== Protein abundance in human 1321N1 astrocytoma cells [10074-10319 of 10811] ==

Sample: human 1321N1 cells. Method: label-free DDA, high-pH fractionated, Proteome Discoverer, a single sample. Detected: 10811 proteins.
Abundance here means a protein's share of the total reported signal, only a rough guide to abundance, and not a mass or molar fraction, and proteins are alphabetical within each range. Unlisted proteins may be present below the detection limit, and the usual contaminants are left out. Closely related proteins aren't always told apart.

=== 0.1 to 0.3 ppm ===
ABHD15, Protein ABHD15
ACBD4, Acyl-CoA-binding domain-containing protein 4
ACCS, 1-aminocyclopropane-1-carboxylate synthase-like protein 1
ACOT4, Peroxisomal succinyl-coenzyme A thioesterase
AHI1, Jouberin
AKAP7, A-kinase anchor protein 7 isoform gamma
ALG3, Dol-P-Man:Man(5)GlcNAc(2)-PP-Dol alpha-1,3-mannosyltransferase
ANKRD1, Ankyrin repeat domain-containing protein 1
AOX1, Aldehyde oxidase
APCDD1, Protein APCDD1
APOL6, Apolipoprotein L6
AR, Androgen receptor
ARHGAP45, Rho GTPase-activating protein 45
ARL5A, ADP-ribosylation factor-like protein 5A
ARRDC2, Arrestin domain-containing protein 2
ASXL3, Putative Polycomb group protein ASXL3
ATP6V0A4, V-type proton ATPase 116 kDa subunit a 4
ATP6V1E2, V-type proton ATPase subunit E 2
BAAT, Bile acid-CoA:amino acid N-acyltransferase
BBS4, BBSome complex member BBS4
BHLHE41, Class E basic helix-loop-helix protein 41
BLOC1S6, Biogenesis of lysosome-related organelles complex 1 subunit 6
C6orf136, Uncharacterized protein C6orf136
C9orf152, Uncharacterized protein C9orf152
CABLES2, CDK5 and ABL1 enzyme substrate 2
CACNB4, Voltage-dependent L-type calcium channel subunit beta-4
CAMK2N1, Calcium/calmodulin-dependent protein kinase II inhibitor 1
CAPN10, Calpain-10
CCDC120, Coiled-coil domain-containing protein 120
CCDC136, Coiled-coil domain-containing protein 136
CCNE1, G1/S-specific cyclin-E1
CD70, CD70 antigen
CDC14A, Dual specificity protein phosphatase CDC14A
CDKL1, Cyclin-dependent kinase-like 1
CENPW, Centromere protein W
CFTR, Cystic fibrosis transmembrane conductance regulator
CHCHD7, Coiled-coil-helix-coiled-coil-helix domain-containing protein 7
CHRNA5, Neuronal acetylcholine receptor subunit alpha-5
CLEC2B, C-type lectin domain family 2 member B
COX7B, Cytochrome c oxidase subunit 7B, mitochondrial
CPLX1, Complexin-1
CREM, cAMP-responsive element modulator
CRPPA, D-ribitol-5-phosphate cytidylyltransferase
CRYM, Ketimine reductase mu-crystallin
CSRNP2, Cysteine/serine-rich nuclear protein 2
CTSV, Cathepsin L2
CYP2J2, Cytochrome P450 2J2
DAPK2, Death-associated protein kinase 2
DCAF4L2, DDB1- and CUL4-associated factor 4-like protein 2
DCBLD1, Discoidin, CUB and LCCL domain-containing protein 1
DENND2A, DENN domain-containing protein 2A
DMGDH, Dimethylglycine dehydrogenase, mitochondrial
DMTF1, Cyclin-D-binding Myb-like transcription factor 1
DUSP6, Dual specificity protein phosphatase 6
EID2, EP300-interacting inhibitor of differentiation 2
ELFN2, Protein phosphatase 1 regulatory subunit 29
ELOVL7, Very long chain fatty acid elongase 7
ENDOV, Endonuclease V
EPOP, Elongin BC and Polycomb repressive complex 2-associated protein
ETNK2, Ethanolamine kinase 2
EXO5, Exonuclease V
FAM222B, Protein FAM222B
FBLN7, Fibulin-7
FBXL14, F-box/LRR-repeat protein 14
FBXO34, F-box only protein 34
FCGRT, IgG receptor FcRn large subunit p51
FHDC1, FH2 domain-containing protein 1
FHIP1A, FHF complex subunit HOOK-interacting protein 1A
FOXN2, Forkhead box protein N2
FOXQ1, Forkhead box protein Q1
FRAT2, GSK-3-binding protein FRAT2
FSIP1, Fibrous sheath-interacting protein 1
GABPB2, GA-binding protein subunit beta-2
GALC, Galactocerebrosidase
GASK1B, Golgi-associated kinase 1B
GBP4, Guanylate-binding protein 4
GPAT2, Glycerol-3-phosphate acyltransferase 2, mitochondrial
GPR37, Prosaposin receptor GPR37
GRIA1, Glutamate receptor 1
GUCY1A1, Guanylate cyclase soluble subunit alpha-1
GUCY2C, Guanylyl cyclase C
HIPK1, Homeodomain-interacting protein kinase 1
HLA-DMB, HLA class II histocompatibility antigen, DM beta chain
HNF4A, Hepatocyte nuclear factor 4-alpha
HOXB13, Homeobox protein Hox-B13
HSD3B1, 3 beta-hydroxysteroid dehydrogenase/Delta 5-->4-isomerase type 1
HUNK, Hormonally up-regulated neu tumor-associated kinase
IGFBP5, Insulin-like growth factor-binding protein 5
IKZF5, Zinc finger protein Pegasus
IMMP1L, Mitochondrial inner membrane protease subunit 1
ITPRIPL1, Inositol 1,4,5-trisphosphate receptor-interacting protein-like 1
JAZF1, Juxtaposed with another zinc finger protein 1
KCNG1, Voltage-gated potassium channel regulatory subunit KCNG1
KDM7A, Lysine-specific demethylase 7A
KIAA1328, Protein hinderin
KIAA1549, UPF0606 protein KIAA1549
KIAA1586, E3 SUMO-protein ligase KIAA1586
KIF26B, Kinesin-like protein KIF26B
KITLG, Kit ligand
KMT5B, Histone-lysine N-methyltransferase KMT5B
LEF1, Lymphoid enhancer-binding factor 1
LRFN3, Leucine-rich repeat and fibronectin type-III domain-containing protein 3
MACC1, Metastasis-associated in colon cancer protein 1
MAP9, Microtubule-associated protein 9
MARCHF8, E3 ubiquitin-protein ligase MARCHF8
MATN2, Matrilin-2
MBLAC1, Metallo-beta-lactamase domain-containing protein 1
MDM2, E3 ubiquitin-protein ligase Mdm2
METTL22, Methyltransferase-like protein 22
METTL4, N(6)-adenine-specific methyltransferase METTL4
MFAP2, Microfibrillar-associated protein 2
MIDN, Midnolin
MKRN3, E3 ubiquitin-protein ligase makorin-3
MLXIPL, Carbohydrate-responsive element-binding protein
MPP3, MAGUK p55 subfamily member 3
MR1, Major histocompatibility complex class I-related protein 1
MUC16, Mucin-16
MYBPC3, Myosin-binding protein C, cardiac-type
MYH13, Myosin-13
NAT8, N-acetyltransferase 8
NCF2, Neutrophil cytosol factor 2
NDST2, Bifunctional heparan sulfate N-deacetylase/N-sulfotransferase 2
NDUFC1, NADH dehydrogenase [ubiquinone] 1 subunit C1, mitochondrial
NMNAT3, Nicotinamide/nicotinic acid mononucleotide adenylyltransferase 3
NMU, Neuromedin-U
NOXO1, NADPH oxidase organizer 1
NR1H3, Oxysterols receptor LXR-alpha
NRROS, Transforming growth factor beta activator LRRC33
NSUN7, Putative methyltransferase NSUN7
OAS2, 2'-5'-oligoadenylate synthase 2
OASL, 2'-5'-oligoadenylate synthase-like protein
PALM3, Paralemmin-3
PARD3B, Partitioning defective 3 homolog B
PARD6G, Partitioning defective 6 homolog gamma
PCDHB8, Protocadherin beta-8
PCDHGA10, Protocadherin gamma-A10
PCSK7, Proprotein convertase subtilisin/kexin type 7
PDE10A, cAMP and cAMP-inhibited cGMP 3',5'-cyclic phosphodiesterase 10A
PDE7A, High affinity 3',5'-cyclic-AMP phosphodiesterase 7A
PELI1, E3 ubiquitin-protein ligase pellino homolog 1
PELI2, E3 ubiquitin-protein ligase pellino homolog 2
PHF13, PHD finger protein 13
PITPNM3, Membrane-associated phosphatidylinositol transfer protein 3
PLEKHB1, Pleckstrin homology domain-containing family B member 1
PLEKHD1, Pleckstrin homology domain-containing family D member 1
PLEKHG4B, Pleckstrin homology domain-containing family G member 4B
PLEKHG5, Pleckstrin homology domain-containing family G member 5
PODXL2, Podocalyxin-like protein 2
POTEI, POTE ankyrin domain family member I
PPP1R3F, Protein phosphatase 1 regulatory subunit 3F
PRADC1, Protease-associated domain-containing protein 1
PRDM6, Putative histone-lysine N-methyltransferase PRDM6
PRR3, Proline-rich protein 3
PRRG1, Transmembrane gamma-carboxyglutamic acid protein 1
PRRG4, Transmembrane gamma-carboxyglutamic acid protein 4
PSCA, Prostate stem cell antigen
RAB15, Ras-related protein Rab-15
RAB39B, Ras-related protein Rab-39B
RAPGEF4, Rap guanine nucleotide exchange factor 4
RCBTB2, RCC1 and BTB domain-containing protein 2
RHBDD2, Rhomboid domain-containing protein 2
RNASE4, Ribonuclease 4
RNF128, E3 ubiquitin-protein ligase RNF128
RRAGB, Ras-related GTP-binding protein B
RTN4R, Reticulon-4 receptor
RTN4RL2, Reticulon-4 receptor-like 2
SALL3, Sal-like protein 3
SAMD11, Sterile alpha motif domain-containing protein 11
SCD5, Stearoyl-CoA desaturase 5
SCN2A, Sodium channel protein type 2 subunit alpha
SCNN1A, Epithelial sodium channel subunit alpha
SERPINA3, Alpha-1-antichymotrypsin
SERPINA6, Corticosteroid-binding globulin
SHANK1, SH3 and multiple ankyrin repeat domains protein 1
SLC22A9, Organic anion transporter 7
SLC2A4RG, SLC2A4 regulator
SLC38A5, Sodium-coupled neutral amino acid transporter 5
SLC6A20, Sodium- and chloride-dependent transporter XTRP3
SOAT2, Sterol O-acyltransferase 2
SOD3, Extracellular superoxide dismutase [Cu-Zn]
SP8, Transcription factor Sp8
SPEG, Striated muscle preferentially expressed protein kinase
SPP1, Osteopontin
SPSB1, SPRY domain-containing SOCS box protein 1
SRRD, SRR1-like protein
ST6GALNAC1, Alpha-N-acetylgalactosaminide alpha-2,6-sialyltransferase 1
ST6GALNAC2, Alpha-N-acetylgalactosaminide alpha-2,6-sialyltransferase 2
ST8SIA1, Alpha-N-acetylneuraminide alpha-2,8-sialyltransferase
SWSAP1, ATPase SWSAP1
SYNGR3, Synaptogyrin-3
SYP, Synaptophysin
TAF13, Transcription initiation factor TFIID subunit 13
TBC1D32, Protein broad-minded
TBCCD1, TBCC domain-containing protein 1
TBX1, T-box transcription factor TBX1
TCEAL8, Transcription elongation factor A protein-like 8
TCIM, Transcriptional and immune response regulator
TET3, Methylcytosine dioxygenase TET3
THAP10, THAP domain-containing protein 10
THEMIS2, Protein THEMIS2
THSD4, Thrombospondin type-1 domain-containing protein 4
TIAM2, Rho guanine nucleotide exchange factor TIAM2
TINAGL1, Tubulointerstitial nephritis antigen-like
TMEM14C, Transmembrane protein 14C
TMTC1, Protein O-mannosyl-transferase TMTC1
TNFSF9, Tumor necrosis factor ligand superfamily member 9
TRIM59, Tripartite motif-containing protein 59
TTN, Titin
UFSP1, Ufm1-specific protease 1
USB1, U6 snRNA phosphodiesterase 1
USP21, Ubiquitin carboxyl-terminal hydrolase 21
VEPH1, Ventricular zone-expressed PH domain-containing protein homolog 1
WBP1L, WW domain binding protein 1-like
WDR90, WD repeat-containing protein 90
WNT10A, Protein Wnt-10a
XK, Endoplasmic reticulum membrane adapter protein XK
YIPF2, Protein YIPF2
ZBTB16, Zinc finger and BTB domain-containing protein 16
ZBTB18, Zinc finger and BTB domain-containing protein 18
ZBTB49, Zinc finger and BTB domain-containing protein 49
ZCCHC24, Zinc finger CCHC domain-containing protein 24
ZDHHC2, Palmitoyltransferase ZDHHC2
ZFP41, Zinc finger protein 41 homolog
ZKSCAN3, Zinc finger protein with KRAB and SCAN domains 3
ZNF165, Zinc finger protein 165
ZNF175, Zinc finger protein 175
ZNF2, Zinc finger protein 2
ZNF234, Zinc finger protein 234
ZNF236, Zinc finger protein 236
ZNF254, Zinc finger protein 254
ZNF286B, Putative zinc finger protein 286B
ZNF391, Zinc finger protein 391
ZNF423, Zinc finger protein 423
ZNF443, Zinc finger protein 443
ZNF490, Zinc finger protein 490
ZNF565, Zinc finger protein 565
ZNF567, Zinc finger protein 567
ZNF589, Zinc finger protein 589
ZNF624, Zinc finger protein 624
ZNF627, Zinc finger protein 627
ZNF652, Zinc finger protein 652
ZNF69, Zinc finger protein 69
ZNF721, Zinc finger protein 721
ZNF792, Zinc finger protein 792
ZNF814, Zinc finger protein 814
ZNF816, Zinc finger protein 816